A8K8N3 – cDNA FLJ78740, highly similar to Homo sapiens sperm associated antigen 5 (SPAG5), mRNA in Homo sapiens

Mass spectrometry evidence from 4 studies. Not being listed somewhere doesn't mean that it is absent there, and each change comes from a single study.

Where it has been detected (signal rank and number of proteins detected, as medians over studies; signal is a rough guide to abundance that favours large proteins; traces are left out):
* T24 cells; rank 2000 of 5700 (1 study)
* T2 cells; rank 2200 of 4700 (1 study)
* gingival fibroblasts (Homo sapiens with Human alphaherpesvirus 1); rank 2400 of 5200 (1 study)
* AML cells; rank 2700 of 5700 (1 study)